Title: Ubiquitin conjugation factor E4 B (UBE4B) in Homo sapiens (entries 1 to 203 of 609)

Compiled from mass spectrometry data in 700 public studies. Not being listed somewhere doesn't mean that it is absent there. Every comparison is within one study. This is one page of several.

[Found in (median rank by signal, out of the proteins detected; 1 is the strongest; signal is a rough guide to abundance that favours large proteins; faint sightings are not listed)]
  K029A cells [no. 470 of 6600 (1 study)]
  embryoid bodies [no. 810 of 7200 (1 study)]
  MRC-5 cells (Homo sapiens with Simian adenovirus Y25 with Severe acute respiratory syndrome coronavirus 2) [no. 770 of 5900 (1 study)]
  MEL202 R625G-DEG cells [no. 960 of 7900 (1 study)]
  D283 Med cells [no. 1100 of 9600 (1 study)]
  1BR3-hTERT cells [no. 990 of 7400 (1 study)]
  SNU-423 cells [no. 950 of 6600 (1 study)]
  UPMM2 cells [no. 660 of 3000 (1 study)]
  foreskin fibroblasts [no. 1000 of 7200 (1 study)]
  UPMD2 cells [no. 690 of 3200 (1 study)]
  JJN-3 cells [no. 1200 of 8400 (1 study)]
  LM2 cells [no. 1100 of 7400 (1 study)]
  KBM-7 cells [no. 1200 of 7500 (1 study)]
  1321N1 cells [no. 1400 of 11000 (1 study)]
  mammary epithelial and breast cancer cell lines [no. 880 of 4300 (1 study)]
  articular chondrocytes [no. 1200 of 7200 (1 study)]
  SK-MEL-28 cells [no. 1400 of 11000 (1 study)]
  UPMM3 cells [no. 810 of 3200 (1 study)]
  OCI-Ly1 cells [no. 1300 of 7900 (1 study)]
  143B cells [no. 1000 of 4500 (1 study)]
  BT-549 cells [no. 1200 of 5900 (4 studies, 780 to 2400)]
  Patu-T cells [no. 820 of 2800 (1 study)]
  HFFF2 cells (Homo sapiens with Human betaherpesvirus 5) [no. 1300 of 6800 (1 study)]
  iPSC-derived neural cells [no. 1500 of 8300 (1 study)]
  hepatic progenitor cells [no. 990 of 3400 (1 study)]
  NBL-S cells [no. 1100 of 3900 (1 study)]
  Hep3B2.1-7 cells [no. 1400 of 6600 (1 study)]
  NCI-H1568 cells [no. 1500 of 7200 (1 study)]
  osteosarcoma cells [no. 1500 of 7100 (1 study)]
  QH cells [no. 1100 of 3500 (1 study)]
  Mast97 cells [no. 1700 of 8700 (1 study)]
  NLF cells [no. 1100 of 3600 (1 study)]
  HFFF-TERT fibroblasts (Homo sapiens with Human betaherpesvirus 5) [no. 1500 of 7000 (2 studies, 1400 to 1700)]
  fibroblasts (Homo sapiens with Murine respirovirus) [no. 1600 of 7300 (1 study)]
  NCI-H929 cells [no. 1700 of 8500 (1 study)]
  fibroblasts (Homo sapiens with human cytomegalovirus) [no. 1500 of 6600 (1 study)]
  mesangial cells [no. 1500 of 6800 (1 study)]
  kidney tubular epithelial cells [no. 1800 of 9200 (1 study)]
  right atrial appendage [no. 1200 of 3900 (1 study)]
  NT2-D1 cells [no. 1400 of 4800 (1 study)]
  organotypic epidermis [no. 1600 of 6700 (1 study)]
  SaOS-2 cells [no. 1500 of 5400 (2 studies, 980 to 1900)]
  LM3 cells [no. 1400 of 5300 (1 study)]
  LS180 cells [no. 2100 of 11000 (1 study)]
  THP-1 macrophages (Homo sapiens with Vaccinia virus) [no. 1700 of 7200 (1 study)]
  HCCLM3 cells [no. 1500 of 5800 (1 study)]
  cultured breast cell line [no. 1700 of 6900 (1 study)]
  OV81.2 cells [no. 1700 of 7200 (1 study)]
  92-1 cells [no. 1100 of 2900 (1 study)]
  A-498 cells [no. 1800 of 7400 (1 study)]
  pleura [no. 1500 of 5500 (1 study)]
  tumor pericytes [no. 1500 of 5600 (1 study)]
  HFFF2 cells [no. 1700 of 6700 (1 study)]
  giant cell tumor of bone cells [no. 1800 of 7000 (1 study)]
  cancer cell lines [no. 1800 of 6900 (2 studies, 1400 to 2100)]
  KCNR cells [no. 2000 of 8700 (1 study)]
  MAST109 cells [no. 2000 of 8700 (1 study)]
  OECM-1 cells [no. 1800 of 6700 (1 study)]
  HFFF-TERT fibroblasts [no. 1800 of 6900 (2 studies, 1700 to 1800)]
  A549 cells (Homo sapiens with Simian adenovirus Y25 with Severe acute respiratory syndrome coronavirus 2) [no. 1700 of 6400 (1 study)]
  iPSC-derived cortical neurons [no. 1500 of 4600 (1 study)]
  KYSE-270 cells [no. 2000 of 8300 (1 study)]
  MDA-MB-468 cells [no. 1700 of 6200 (4 studies, 870 to 2100)]
  MD55A3 cells [no. 2000 of 7700 (1 study)]
  iPSC-derived retinal pigment epithelium [no. 2000 of 7600 (1 study)]
  Huh7 cells (Homo sapiens with SARS coronavirus) [no. 1800 of 6500 (1 study)]
  iPSC-derived neuronal cells [no. 2000 of 7600 (1 study)]
  HFFF-TERT fibroblasts (Homo sapiens with Vaccinia virus) [no. 1900 of 6900 (2 studies)]
  A2780 cells [no. 2000 of 7300 (3 studies, 1800 to 2200)]
  HMC3 cells [no. 2100 of 8200 (1 study)]
  bone marrow mesenchymal stem cells [no. 1900 of 7100 (1 study)]
  HPAC cells [no. 1800 of 6100 (1 study)]
  induced pluripotent stem cells [no. 2000 of 7700 (15 studies, middle half 1700 to 2700)]
  293T cells (Homo sapiens with Severe acute respiratory syndrome coronavirus 2) [no. 2000 of 7600 (1 study)]
  Ewing sarcoma cells [no. 2000 of 7300 (1 study)]
  iPSC-derived astrocytes (Homo sapiens with JC polyomavirus) [no. 2000 of 7600 (1 study)]
  A375 cells [no. 1800 of 6000 (12 studies, middle half 1700 to 2300)]
  MRC-5 cells [no. 1600 of 4700 (2 studies, 820 to 2400)]
  293T cells [no. 2100 of 7600 (1 study)]
  mammary xenograft tumor (Homo sapiens with Mus musculus) [no. 2100 of 8100 (1 study)]
  SCC13 cells [no. 1600 of 4400 (1 study)]
  MCF7 and T47D cells [no. 2100 of 7400 (1 study)]
  placenta barrier model [no. 2000 of 7000 (1 study)]
  U2OS cells [no. 1700 of 5000 (19 studies, middle half 1500 to 2200)]
  NCI-H838 cells [no. 1400 of 3100 (1 study)]
  blood [no. 1400 of 3400 (1 study)]
  NALM-6 cells [no. 2200 of 8100 (1 study)]
  Huh7 cells (Homo sapiens with Severe acute respiratory syndrome coronavirus 2) [no. 2100 of 7600 (1 study)]
  osteoblasts [no. 2100 of 7100 (1 study)]
  MO3.13 cells [no. 1400 of 3200 (1 study)]
  T24 cells [no. 2200 of 7700 (2 studies, 1200 to 3200)]
  GSC456 glioblastoma stem cells [no. 2100 of 7000 (1 study)]
  trophectoderm-like cells [no. 2300 of 8600 (1 study)]
  NCI-H1650 cells [no. 1500 of 3300 (1 study)]
  naive pluripotent stem cells [no. 1700 of 4300 (1 study)]
  KURAMOCHI cells [no. 1800 of 5100 (1 study)]
  cultured cancer cells [no. 2300 of 8300 (1 study)]
  embryonic stem cells [no. 2200 of 7200 (5 studies, 1100 to 4000)]
  mesenchymal stem cells [no. 2100 of 6900 (2 studies, 1200 to 3000)]
  TEX cells [no. 2100 of 6800 (1 study)]
  MCF-7 cells [no. 2100 of 6500 (18 studies, middle half 1800 to 3000)]
  OVCAR-8 cells [no. 2100 of 6300 (2 studies, 1200 to 2900)]
  A673 cells [no. 2000 of 5900 (2 studies, 1900 to 2100)]
  SCaBER cells [no. 1900 of 5400 (1 study)]
  AsPC-1 cells [no. 2000 of 5300 (2 studies, 1700 to 2200)]
  HFFF-TERT fibroblasts (Homo sapiens with human cytomegalovirus) [no. 2000 of 5800 (1 study)]
  SUM159PT cells [no. 2200 of 6400 (3 studies, 1900 to 3300)]
  H9 embryonic stem cells [no. 1800 of 4600 (1 study)]
  BT40 cells [no. 1800 of 4600 (1 study)]
  stem cell-derived cerebral organoids [no. 2000 of 5600 (1 study)]
  T-ALL cells [no. 2400 of 7500 (1 study)]
  A549-hACE2 cells (Homo sapiens with Severe acute respiratory syndrome coronavirus 2) [no. 2200 of 6700 (1 study)]
  pancreatic stellate cells [no. 1800 of 4200 (1 study)]
  A549-hACE2 cells [no. 2200 of 6700 (1 study)]
  SET-2 cells [no. 2100 of 5900 (1 study)]
  HAP1 cells [no. 2300 of 7100 (10 studies, middle half 1800 to 2900)]
  iPS cells [no. 2300 of 7100 (2 studies, 1700 to 3000)]
  trophoblast stem cells [no. 2000 of 5200 (2 studies, 1200 to 2800)]
  blood platelets [no. 1700 of 3700 (2 studies, 1300 to 2100)]
  NIH:OVCAR-3 cells [no. 2000 of 4900 (1 study)]
  Caco-2 cells [no. 2400 of 7100 (2 studies, 780 to 3900)]
  DAOY cells [no. 2200 of 5900 (2 studies, 2100 to 2300)]
  BxPC-3 cells [no. 1600 of 3400 (2 studies)]
  HT-29 cells [no. 2600 of 8300 (4 studies, 1400 to 3500)]
  Huh7 cells [no. 2400 of 7400 (9 studies, middle half 2100 to 3200)]
  HT-1080 cells [no. 2600 of 8200 (3 studies, 2300 to 2800)]
  RC-K8 cells [no. 2500 of 7800 (1 study)]
  intestinal epithelial cell monolayers [no. 2100 of 5500 (1 study)]
  induced neurons [no. 2500 of 7600 (3 studies, 2000 to 3100)]
  lentoid bodies [no. 2700 of 8700 (1 study)]
  lung [no. 2800 of 9800 (2 studies, 2700 to 3000)]
  patient-derived tumoroids [no. 2300 of 6600 (1 study)]
  brain organoids (Homo sapiens with Oropouche virus) [no. 2100 of 5200 (1 study)]
  bone marrow reticulocytes [no. 1200 of 1700 (1 study)]
  bone marrow plasma cells [no. 2200 of 5900 (1 study)]
  iPSC-derived cardioids [no. 2000 of 4600 (1 study)]
  cardiac organoids [no. 2400 of 6600 (1 study)]
  blood neutrophils [no. 1900 of 4100 (3 studies, 1500 to 2800)]
  Ewing sarcoma xenograft tumors (Homo sapiens with Mus musculus) [no. 2200 of 5600 (1 study)]
  GAMG cells [no. 2400 of 7000 (2 studies, 2000 to 2900)]
  MDA-MB-231-LM2 cells [no. 2200 of 5600 (1 study)]
  T2 cells [no. 2000 of 4700 (1 study)]
  HCT116 cells [no. 2300 of 6300 (21 studies, middle half 2100 to 2900)]
  Huh7 cells (Homo sapiens with MERS coronavirus) [no. 2400 of 6900 (1 study)]
  PANC-1 cells [no. 2500 of 7200 (4 studies, 1900 to 4400)]
  NCI-H660 cells [no. 2900 of 9500 (1 study)]
  H1299 cells [no. 2500 of 7300 (3 studies, 1800 to 2500)]
  hTERT RPE-1 cells [no. 2500 of 7100 (3 studies, 1400 to 2900)]
  glioma stem cells [no. 2500 of 7000 (3 studies, 2100 to 3200)]
  pancreatic duct-like organoids [no. 2100 of 5000 (2 studies, 2000 to 2200)]
  K562 cells [no. 2300 of 6200 (19 studies, middle half 1700 to 2800)]
  SKOV3-IP1 cells [no. 2400 of 6300 (1 study)]
  Hs 578T cells [no. 2200 of 5600 (2 studies, 1400 to 3100)]
  HEL92.1.7 cells [no. 2300 of 5800 (1 study)]
  cancer-associated fibroblasts [no. 2500 of 6700 (2 studies, 1300 to 3600)]
  bone marrow stromal stem cells [no. 1800 of 3700 (1 study)]
  ERα-CALUX cells [no. 2100 of 4700 (1 study)]
  Panc 10.05 cells [no. 2200 of 5500 (1 study)]
  heart left ventricle [no. 2500 of 6800 (2 studies)]
  NCH82 cells [no. 1500 of 2600 (1 study)]
  Huh1 cells [no. 2300 of 5900 (2 studies, 1100 to 3500)]
  UM-UC-3 cells [no. 2200 of 5200 (1 study)]
  low-grade serous ovarian cancer cells [no. 1800 of 3400 (1 study)]
  MFM223 and MDA-MB-231 cells [no. 2600 of 6900 (1 study)]
  cervical squamous cell carcinoma cells [no. 2400 of 6300 (1 study)]
  SK-BR-3 cells [no. 2300 of 5600 (3 studies, 2100 to 3800)]
  HUVEC-CS cells [no. 2400 of 5900 (1 study)]
  gingival fibroblasts (Homo sapiens with Human alphaherpesvirus 1) [no. 2200 of 5200 (1 study)]
  ChiPS4 cells [no. 2000 of 3900 (1 study)]
  Jurkat cells [no. 2600 of 6500 (11 studies, middle half 1900 to 3500)]
  HaCaT cells [no. 2900 of 8400 (3 studies, 2300 to 3300)]
  OVCAR-3 cells [no. 3000 of 8700 (2 studies, 2600 to 3300)]
  Huh-7 Lunet cells [no. 1700 of 2700 (1 study)]
  iPSC-derived neurons [no. 2600 of 6800 (6 studies, 1900 to 3500)]
  synovial membrane [no. 2700 of 7000 (1 study)]
  RKO cells [no. 2700 of 7000 (5 studies, 1800 to 2800)]
  fibroblasts [no. 2700 of 6800 (5 studies, 1600 to 4600)]
  T47D cells [no. 2500 of 5700 (4 studies, 1700 to 3000)]
  OE33 cells [no. 2200 of 4600 (2 studies, 1200 to 3200)]
  DLD-1 cells [no. 2600 of 6600 (5 studies, 1500 to 3800)]
  SKM-1 cells [no. 2500 of 6000 (1 study)]
  SH-SY5Y cells [no. 2800 of 7500 (12 studies, middle half 2100 to 3600)]
  HaCaT cells (Homo sapiens with Human alphaherpesvirus 1) [no. 2500 of 5800 (1 study)]
  ARPE-19 cells [no. 2700 of 6600 (2 studies, 2400 to 2900)]
  BJ-5ta cells [no. 2600 of 6400 (1 study)]
  KG-1 cells [no. 2600 of 6000 (1 study)]
  PeTa cells [no. 2000 of 3700 (1 study)]
  iPSC-derived cardiac cells [no. 2700 of 6800 (1 study)]
  QBI-293 cells [no. 2800 of 7000 (1 study)]
  MDA-MB-231 cells [no. 2500 of 5900 (19 studies, middle half 2000 to 3400)]
  left ventricle myocardium [no. 1700 of 2700 (1 study)]
  skeletal muscle [no. 2300 of 4900 (2 studies, 1700 to 2900)]
  UT-7 cells [no. 2500 of 5900 (1 study)]
  HEK293A cells [no. 2200 of 4400 (1 study)]
  pancreatic cancer cells [no. 2800 of 7000 (2 studies, 2500 to 3100)]
  dermal microvascular endothelial cells [no. 2700 of 6700 (2 studies, 2100 to 3300)]
  renal proximal tubular epithelial cells (Homo sapiens with BK polyomavirus) [no. 2900 of 7500 (1 study)]
  glioblastoma cells [no. 2800 of 7200 (3 studies, 2700 to 3200)]
  KM12L4a cells [no. 2500 of 5600 (1 study)]
  U1 cells (Homo sapiens with Human immunodeficiency virus 1) [no. 2700 of 6400 (1 study)]
  PC-3 and PC-3M cells [no. 1700 of 2600 (1 study)]
  U937 cells [no. 2700 of 6100 (4 studies, 1700 to 3300)]
  renal proximal tubular epithelial cells [no. 3000 of 7500 (1 study)]